## Caenorhabditis elegans toe-2 (Target of ERK kinase mpk-1)

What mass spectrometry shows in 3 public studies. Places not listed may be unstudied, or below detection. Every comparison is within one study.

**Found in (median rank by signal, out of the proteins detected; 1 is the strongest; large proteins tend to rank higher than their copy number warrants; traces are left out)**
young adult | no. 3700 of 5400 (1 study)

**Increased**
day 6 vs day 0, wild type — insoluble protein aggregates from Caenorhabditis elegans — 2.3x (n=3)
adult day 12 vs adult day 2, both control RNAi — whole adult Caenorhabditis elegans worms fed E. coli HT115 — 1.7x (n=5)